== MCOLN3, Mucolipin-3 in Homo sapiens ==

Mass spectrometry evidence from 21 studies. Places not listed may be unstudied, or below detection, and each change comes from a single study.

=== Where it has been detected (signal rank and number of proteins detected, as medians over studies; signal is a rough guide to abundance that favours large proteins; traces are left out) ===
- NCI-H660 cells; no. 4000 of 9500 (1 study)
- NCI-H1975 cells; no. 3600 of 7900 (1 study)
- HT-29 cells; no. 4100 of 9400 (2 studies, 2800 to 5300)
- melanoma cells; no. 3600 of 7400 (1 study)
- COR-L24 cells; no. 4400 of 8500 (1 study)
- HAP1 cells; no. 4300 of 7800 (2 studies, 2700 to 5800)
- NCI-H2030 cells; no. 4400 of 7900 (1 study)
- Jurkat cells; no. 4400 of 7500 (3 studies, 3500 to 4600)
- HEK293 cells; no. 4500 of 7300 (5 studies, 4300 to 6100)
- SK-MEL-28 cells; no. 5500 of 11000 (1 study)
- LPS141 cells; no. 4900 of 8200 (1 study)
- SK-MEL-2 cells; no. 4400 of 6600 (1 study)
- BLM cells; no. 4800 of 7700 (1 study)
- MelJuSo cells; no. 4600 of 6700 (1 study)
- MCF7 cells; no. 5000 of 7800 (1 study)
- Huh7 cells; no. 7200 of 11000 (1 study)

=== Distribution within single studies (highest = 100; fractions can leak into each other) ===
- HCC38 cells 100, MDA-MB-157 cells 82, SUM149PT cells 80, HCC1419 cells 70, down to CAL-51 cells 33
- COR-L24 cells 100, SU.86.86 cells 18, KYSE-270 cells 12
- BLM cells 100, NCI-H1975 cells 92, SK-MEL-2 cells 75, NCI-H2030 cells 60, down to K562 cells 42

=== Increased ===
- ATP5F1B knockout vs wild type, in human HEK293 cells: 1.7x (n=3)
- day 1 vs day 0 of neuronal differentiation, in H9 human embryonic stem cells differentiating into induced neurons by NGN2 induction: 4.6x (n=2)
- day 2 vs day 0 of neuronal differentiation, in H9 human embryonic stem cells differentiating into induced neurons by NGN2 induction: 5.8x (n=2)
- day 4 vs day 0 of neuronal differentiation, in H9 human embryonic stem cells differentiating into induced neurons by NGN2 induction: 4.3x (n=2)
- day 6 vs day 0 of neuronal differentiation, in H9 human embryonic stem cells differentiating into induced neurons by NGN2 induction: 3.2x (n=2); this study has 3 more such comparisons
- CDS2 knockout vs control sgRNA, in human K562 leukemia cells: 1.6x (n=4)
- day 18 vs day 0 of neuronal induction, 3D culture, in human ReNcell neural stem cells differentiated into neurons: 1.5x (n=2)

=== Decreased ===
- day 15 of differentiation vs day 0, wild type, in human LUHMES cells differentiated towards neurons in culture: 2.5x (n=3)
- day 3 vs day 0 of neuronal induction, 2D culture, in human ReNcell neural stem cells differentiated into neurons: 1.6x (n=2)
- day 8 vs day 0 of neuronal induction, 2D culture, in human ReNcell neural stem cells differentiated into neurons: 1.9x (n=2)
- day 18 vs day 0 of neuronal induction, 2D culture, in human ReNcell neural stem cells differentiated into neurons: 1.6x (n=2)

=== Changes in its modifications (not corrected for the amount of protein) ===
- K536 ubiquitylation (GlyGly on lysine) (Q8TDD5): atrial fibrillation vs sinus rhythm, in left atrial appendage tissue of patients undergoing cardiac valve surgery: 2.1x lower (n=3)